Leaf proteome of popcorn maize inbred line P2 under full nitrogen supply (1 to 204 of 1227)

Leaves were collected at the V6 vegetative stage, when six leaf collars are visible, from popcorn maize (Zea mays everta) inbred line P2. This line was chosen for its high nitrogen use efficiency, and these plants received the full (100%) nitrogen supply. Proteins were extracted from whole leaf tissue and quantified by label-free mass spectrometry.

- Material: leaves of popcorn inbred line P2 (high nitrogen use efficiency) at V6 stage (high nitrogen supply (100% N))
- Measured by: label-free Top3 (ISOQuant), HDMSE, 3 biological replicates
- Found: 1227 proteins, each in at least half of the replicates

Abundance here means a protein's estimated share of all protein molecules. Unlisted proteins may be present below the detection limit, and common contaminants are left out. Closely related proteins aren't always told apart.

| rank | symbol | protein name | amount (%) |
| --- | --- | --- | --- |
| 1 | atpB | ATP synthase subunit beta, chloroplastic | 1.5 |
| 2 | rbcL | Ribulose bisphosphate carboxylase large chain | 1.3 |
| 3 | LOC542372 | phosphoenolpyruvate carboxylase | 1.1 |
| 4 | ZEAMMB73_Zm00001d038163 | pyruvate, phosphate dikinase | 0.98 |
| 5 | LOC118475437 | Photosystem II D2 protein | 0.97 |
| 6 | LOC542290 | Glyceraldehyde-3-phosphate dehydrogenase | 0.96 |
| 7 | A0A804M0C2 | Chlorophyll a-b binding protein, chloroplastic | 0.95 |
| 8 | PPDK1 | Pyruvate, phosphate dikinase 1, chloroplastic | 0.95 |
| 9 | atpA | ATP synthase subunit alpha, chloroplastic | 0.95 |
| 10 | LOC100279574 | Ribulose bisphosphate carboxylase small subunit, chloroplastic | 0.94 |
| 11 | GAPA | Glyceraldehyde-3-phosphate dehydrogenase A, chloroplastic | 0.92 |
| 12 | psbB | Photosystem II CP47 reaction center protein | 0.91 |
| 13 | LOC100273196 | Fructose-bisphosphate aldolase | 0.87 |
| 14 | RBCS | Ribulose bisphosphate carboxylase small subunit, chloroplastic | 0.85 |
| 15 | LOC100272890 | Oxygen evolving complex 33kDa subunit | 0.83 |
| 16 | LOC542126 | Photosystem II subunit PsbS1 | 0.76 |
| 17 | ZEAMMB73_Zm00001d038579 | Phosphoglycerate kinase | 0.76 |
| 18 | CAB1 | Chlorophyll a-b binding protein 1, chloroplastic | 0.76 |
| 19 | psaB | Photosystem I P700 chlorophyll a apoprotein A2 | 0.73 |
| 20 | B4F8P6 | Malic enzyme | 0.71 |
| 21 | petB | Cytochrome b6 | 0.71 |
| 22 | LOC107648855 | Oxygen-evolving enhancer protein 2-1 chloroplastic | 0.7 |
| 23 | LOC100286020 | Photosystem I reaction center subunit psaK, chloroplastic | 0.69 |
| 24 | psaA | Photosystem I P700 chlorophyll a apoprotein A1 | 0.68 |
| 25 | LOC542530 | Chlorophyll a-b binding protein, chloroplastic | 0.67 |
| 26 | psbA | Photosystem II protein D1 | 0.64 |
| 27 | LOC542321 | Chlorophyll a-b binding protein, chloroplastic | 0.61 |
| 28 | RCA1 | Ribulose bisphosphate carboxylase/oxygenase activase, chloroplastic | 0.6 |
| 29 | LOC100274453 | Chlorophyll a-b binding protein, chloroplastic | 0.6 |
| 30 | P06671 | Chlorophyll a-b binding protein, chloroplastic | 0.6 |
| 31 | LOC542374 | malate dehydrogenase (NADP(+)) | 0.6 |
| 32 | LOC542320 | Chlorophyll a-b binding protein, chloroplastic | 0.58 |
| 33 | LOC100275493 | carbonic anhydrase | 0.58 |
| 34 | LOC100191222 | Triosephosphate isomerase | 0.57 |
| 35 | petA | Cytochrome f | 0.57 |
| 36 | LOC100282625 | Aminotran_1_2 domain-containing protein | 0.56 |
| 37 | Lhcb4*1 | Chlorophyll a-b binding protein, chloroplastic | 0.56 |
| 38 | A0A804Q515 | PsbP domain-containing protein | 0.54 |
| 39 | LOC103625835 | Photosystem I reaction center subunit III | 0.5 |
| 40 | LOC100282665 | FAD/NAD(P)-binding oxidoreductase | 0.5 |
| 41 | LOX10 | Lipoxygenase | 0.49 |
| 42 | L-FNRII | Ferredoxin--NADP reductase, chloroplastic | 0.49 |
| 43 | LOC100284154 | Chlorophyll a-b binding protein, chloroplastic | 0.49 |
| 44 | LOC541791 | Photosystem I reaction center subunit II, chloroplastic | 0.48 |
| 45 | LOC100217217 | thioredoxin-dependent peroxiredoxin | 0.42 |
| 46 | LOC100282512 | Chlorophyll a-b binding protein, chloroplastic | 0.41 |
| 47 | ENO1 | Enolase 1 | 0.4 |
| 48 | LOC100216767 | fructose-bisphosphatase | 0.4 |
| 49 | LOC100285487 | peptidylprolyl isomerase | 0.39 |
| 50 | TPT | Triose phosphate/phosphate translocator, chloroplastic | 0.39 |
| 51 | PPDK2 | Pyruvate, phosphate dikinase 2 | 0.39 |
| 52 | LOC103640889 | Thioredoxin M-type, chloroplastic | 0.38 |
| 53 | LOC100281949 | alanine--glyoxylate transaminase | 0.37 |
| 54 | LOC100279930 | Succinate dehydrogenase [ubiquinone] flavoprotein subunit, mitochondrial | 0.36 |
| 55 | LOC100282845 | Phosphoribulokinase | 0.36 |
| 56 | LOC100284040 | Elongation factor Tu | 0.35 |
| 57 | shbp1 | Sedoheptulose-1,7-bisphosphatase | 0.35 |
| 58 | ZEAMMB73_Zm00001d005542 | Plastid phosphate/phosphoenolpyruvate translocator1 | 0.34 |
| 59 | Q08062 | Malate dehydrogenase, cytoplasmic | 0.34 |
| 60 | psbH | Photosystem II reaction center protein H | 0.34 |
| 61 | LOC100279513 | transketolase | 0.33 |
| 62 | A0A804RTY6 | FAD dependent oxidoreductase | 0.33 |
| 63 | LOC100282052 | Glutaredoxin-dependent peroxiredoxin | 0.33 |
| 64 | LOC100281679 | PSI subunit V | 0.33 |
| 65 | LOC100286036 | Malic enzyme | 0.32 |
| 66 | P0C1M0 | ATP synthase subunit gamma, chloroplastic | 0.32 |
| 67 | LOC103635817 | Phosphoglycerate kinase | 0.32 |
| 68 | LOC100281646 | Photosystem II 10 kDa polypeptide, chloroplastic | 0.32 |
| 69 | LOC542370 | Catalase | 0.32 |
| 70 | LOC542690 | Hydroxymethylbutenyl diphosphate synthase1 | 0.31 |
| 71 | LOC100282207 | Glyoxylate/succinic semialdehyde reductase 1 | 0.3 |
| 72 | LOC100272974 | PEROXIDASE_4 domain-containing protein | 0.3 |
| 73 | LOC103650436 | Heat shock 70 kDa protein 6 chloroplastic | 0.29 |
| 74 | LOC100191684 | Oxygen-evolving enhancer protein 1, chloroplastic | 0.29 |
| 75 | LOC100281791 | Chlorophyll a-b binding protein, chloroplastic | 0.28 |
| 76 | LOC100192779 | Plastocyanin | 0.27 |
| 77 | P15719 | Malate dehydrogenase [NADP], chloroplastic | 0.27 |
| 78 | LOC100284847 | Photosystem I reaction center subunit V, chloroplastic | 0.27 |
| 79 | LOC100275802 | Protein RETICULATA-RELATED 4 chloroplastic | 0.27 |
| 80 | LOC100273752 | Chlorophyll a-b binding protein, chloroplastic | 0.27 |
| 81 | LOC100280410 | Chlorophyll a-b binding protein, chloroplastic | 0.27 |
| 82 | LOC100285064 | Carbonic anhydrase | 0.27 |
| 83 | LOC100274365 | Ribulose-phosphate 3-epimerase | 0.27 |
| 84 | LOC100273700 | fructose-bisphosphatase | 0.26 |
| 85 | H4C7 | Histone H4 | 0.26 |
| 86 | LOC100274515 | fructose-bisphosphate aldolase | 0.26 |
| 87 | LOC100192599 | Rhodanese domain-containing protein | 0.26 |
| 88 | ZmpDCT2 | Dicarboxylic acid transporter2 | 0.25 |
| 89 | LOC542716 | Chlorophyll a-b binding protein, chloroplastic | 0.25 |
| 90 | LOC100282643 | Ferredoxin--NADP reductase, chloroplastic | 0.24 |
| 91 | LOC103632122 | Chloroplast stem-loop binding protein of 41 kDa a chloroplastic | 0.24 |
| 92 | LOC100193424 | Aminotran_1_2 domain-containing protein | 0.24 |
| 93 | LOC100283878 | Actin-7 | 0.24 |
| 94 | LOC100273026 | plastoquinol--plastocyanin reductase | 0.24 |
| 95 | petD | Cytochrome b6-f complex subunit 4 | 0.24 |
| 96 | psbC | Photosystem II CP43 reaction center protein | 0.24 |
| 97 | NBP | Nucleic acid-binding protein | 0.24 |
| 98 | LOC542718 | Glyceraldehyde-3-phosphate dehydrogenase | 0.24 |
| 99 | LOC100193705 | alanine transaminase | 0.24 |
| 100 | LOC100275158 | Photosynthetic NDH subunit of subcomplex B 1, chloroplastic | 0.24 |
| 101 | LOC100147735 | AAA domain-containing protein | 0.24 |
| 102 | ZEAMMB73_Zm00001d048091 | ATP synthase subunit gamma | 0.24 |
| 103 | LOC100274579 | Phosphoglycerate kinase | 0.23 |
| 104 | LOC100501386 | alanine transaminase | 0.23 |
| 105 | LOC100273354 | plastoquinol--plastocyanin reductase | 0.23 |
| 106 | ENO2 | Enolase 2 | 0.23 |
| 107 | GAPC1 | Glyceraldehyde-3-phosphate dehydrogenase 1, cytosolic | 0.23 |
| 108 | LOC100216729 | Chlorophyll a-b binding protein, chloroplastic | 0.23 |
| 109 | psaC | Photosystem I iron-sulfur center | 0.23 |
| 110 | PSAH | Photosystem I reaction center subunit VI, chloroplastic | 0.22 |
| 111 | LOC542328 | H(+)-exporting diphosphatase | 0.22 |
| 112 | LOC100282566 | ATP synthase B chain | 0.22 |
| 113 | LOC100383793 | Heat shock protein 90-5 chloroplastic | 0.21 |
| 114 | LOC103630297 | RuBisCO large subunit-binding protein subunit alpha, chloroplastic | 0.21 |
| 115 | ZEAMMB73_Zm00001d036371 | ATP-dependent zinc metalloprotease FTSH 5 chloroplastic | 0.21 |
| 116 | A0A804RPL0 | Ribulose bisphosphate carboxylase large chain | 0.21 |
| 117 | psbE | Cytochrome b559 subunit alpha | 0.21 |
| 118 | LOC100284931 | SAM_MPBQ_MSBQ_MT domain-containing protein | 0.21 |
| 119 | ZmpOMT1 | Oxo-glutarate/malate transporter1 | 0.21 |
| 120 | ZEAMMB73_Zm00001d020342 | Elongation factor 2 | 0.21 |
| 121 | LOC100272427 | Proteasome subunit beta | 0.21 |
| 122 | TRM1 | Thioredoxin M-type, chloroplastic | 0.21 |
| 123 | LOC103635498 | Elongation factor 1-alpha | 0.2 |
| 124 | LOC100191561 | Actin-7 | 0.2 |
| 125 | LOC100282933 | Spermidine synthase 1 | 0.2 |
| 126 | LOC100285458 | Photosystem I reaction center subunit V, chloroplastic | 0.2 |
| 127 | LOC100216780 | Photosynthetic NDH subunit of subcomplex B 2 chloroplastic | 0.2 |
| 128 | LOC542414 | Beta-glucosidase | 0.2 |
| 129 | LOC100272845 | Fructose-bisphosphate aldolase | 0.2 |
| 130 | LOC100193626 | Arginine decarboxylase | 0.2 |
| 131 | LOC103629356 | Plastocyanin | 0.2 |
| 132 | LOC541622 | phosphoenolpyruvate carboxykinase (ATP) | 0.2 |
| 133 | LOC103629299 | Peptidyl-prolyl cis-trans isomerase | 0.2 |
| 134 | LOC100284001 | Chlorophyll a-b binding protein, chloroplastic | 0.2 |
| 135 | LOC103631990 | Protein containing PDZ domain a K-box domain and a TPR region | 0.2 |
| 136 | LOC100284771 | ribose-5-phosphate isomerase | 0.2 |
| 137 | HrBP1 | Harpin binding protein 1 | 0.19 |
| 138 | ndhF | NAD(P)H-quinone oxidoreductase subunit 5, chloroplastic | 0.19 |
| 139 | LOC732807 | Beta-glucosidase2 | 0.19 |
| 140 | P49087 | V-type proton ATPase catalytic subunit A | 0.19 |
| 141 | LOC100277261 | 50S ribosomal protein L12-1 | 0.18 |
| 142 | LOC103639924 | Heat shock protein 70 | 0.18 |
| 143 | LOC100278292 | Photosynthetic NDH subunit of subcomplex B 2, chloroplastic | 0.18 |
| 144 | LOC100273201 | KOW domain-containing protein | 0.18 |
| 145 | LOC100383166 | Plastidal glycolate/glycerate translocator 1 chloroplastic | 0.18 |
| 146 | PHI1 | Glucose-6-phosphate isomerase, cytosolic | 0.18 |
| 147 | ZEAMMB73_Zm00001d033591 | Heat shock 70 kDa protein 6 chloroplastic | 0.18 |
| 148 | A0A804PAT4 | Malate dehydrogenase | 0.18 |
| 149 | LOC100147734 | AAA domain-containing protein | 0.18 |
| 150 | LOC100273729 | SOUL heme-binding family protein | 0.17 |
| 151 | LOC100285398 | Beta-propeller domain of methanol dehydrogenase type | 0.17 |
| 152 | ndhK | NAD(P)H-quinone oxidoreductase subunit K, chloroplastic | 0.17 |
| 153 | LOC100194344 | Ribosomal_L18e/L15P domain-containing protein | 0.16 |
| 154 | UBF9 | Ubiquitin-ribosomal protein eS31 fusion protein | 0.16 |
| 155 | LOC100191846 | UTP--glucose-1-phosphate uridylyltransferase | 0.16 |
| 156 | LOC100281924 | ATP synthase subunit delta chloroplastic | 0.16 |
| 157 | ndhH | NAD(P)H-quinone oxidoreductase subunit H, chloroplastic | 0.16 |
| 158 | Q7SIC9 | Transketolase, chloroplastic | 0.16 |
| 159 | LOC100283212 | Chlorophyll a-b binding protein, chloroplastic | 0.16 |
| 160 | LOC100283194 | Elongation factor Tu | 0.16 |
| 161 | ndhA | NAD(P)H-quinone oxidoreductase subunit 1, chloroplastic | 0.16 |
| 162 | HSP90-2 | HSP protein | 0.16 |
| 163 | LOC100283392 | Glutaredoxin-dependent peroxiredoxin | 0.16 |
| 164 | LOC100276340 | NAD(P)H-quinone oxidoreductase subunit S chloroplastic | 0.16 |
| 165 | ADK1 | Adenylate kinase, chloroplastic | 0.15 |
| 166 | L-FNRI | Ferredoxin--NADP reductase, chloroplastic | 0.15 |
| 167 | GO1 | Glycolate oxidase 1 | 0.15 |
| 168 | LOC100501788 | Rubredoxin-like domain-containing protein | 0.15 |
| 169 | LOC100272648 | Tr-type G domain-containing protein | 0.15 |
| 170 | LOC100272371 | Isocitrate dehydrogenase | 0.15 |
| 171 | LOC100284350 | Macrophage migration inhibitory factor | 0.15 |
| 172 | ZEAMMB73_Zm00001d031688 | Putative 14-3-3 protein | 0.15 |
| 173 | ndhI | NAD(P)H-quinone oxidoreductase subunit I, chloroplastic | 0.15 |
| 174 | A0A804R0S3 | Starch synthase, chloroplastic/amyloplastic | 0.15 |
| 175 | LOC103629543 | Photosystem II stability/assembly factor | 0.15 |
| 176 | LOC100282134 | Malate dehydrogenase | 0.15 |
| 177 | LOC732806 | Aldedh domain-containing protein | 0.15 |
| 178 | PRO4 | Profilin-4 | 0.14 |
| 179 | THI1-2 | Thiamine thiazole synthase 2, chloroplastic | 0.14 |
| 180 | B6TVL4 | Calcium sensing receptor, chloroplastic | 0.14 |
| 181 | atp1-a2 | ATP synthase subunit alpha | 0.14 |
| 182 | LOC100283648 | Phosphoenolpyruvate/phosphate translocator 1 chloroplastic | 0.14 |
| 183 | LOC100283327 | Photosystem I reaction center subunit IV A | 0.14 |
| 184 | LOC100502113 | Histone H3 | 0.14 |
| 185 | GDH1 | Glutamate dehydrogenase | 0.14 |
| 186 | LOC100283284 | Cysteine protease 1 | 0.14 |
| 187 | GLN4 | Glutamine synthetase root isozyme 3 | 0.14 |
| 188 | LOC100284707 | Elongation factor 1-alpha | 0.14 |
| 189 | LOC100501585 | Monodehydroascorbate reductase homolog1 | 0.14 |
| 190 | A0A804MZV7 | Histone H2B | 0.14 |
| 191 | LOC100273146 | ABC transporter domain-containing protein | 0.14 |
| 192 | LOC100274264 | Malate dehydrogenase | 0.14 |
| 193 | LOC103626681 | V-type proton ATPase catalytic subunit A | 0.14 |
| 194 | LOC103646079 | Prolyl endopeptidase | 0.14 |
| 195 | LOC100286306 | Vacuolar proton pump subunit B | 0.14 |
| 196 | BX9 | DIMBOA UDP-glucosyltransferase BX9 | 0.14 |
| 197 | LOC542746 | Glutamine synthetase | 0.14 |
| 198 | LOC100283777 | 30S ribosomal protein S1, chloroplastic | 0.14 |
| 199 | ZEAMMB73_Zm00001d046184 | Peroxidase | 0.13 |
| 200 | LOC103640914 | NAD(P)H-quinone oxidoreductase subunit U chloroplastic | 0.13 |
| 201 | LOC100272927 | inorganic diphosphatase | 0.13 |
| 202 | P93804 | Phosphoglucomutase, cytoplasmic 1 | 0.13 |
| 203 | LOC103647520 | Carboxypeptidase | 0.13 |
| 204 | A0A804NRX6 | thioredoxin-dependent peroxiredoxin | 0.13 |

Besides thylakoid complexes and Rubisco, the most abundant proteins include the core C4 enzymes phosphoenolpyruvate carboxylase, pyruvate phosphate dikinase, NADP-malic enzyme, NADP-malate dehydrogenase and carbonic anhydrase. This fits maize's C4 photosynthesis. The many chlorophyll a-b binding protein entries reflect a large family of closely related light-harvesting proteins.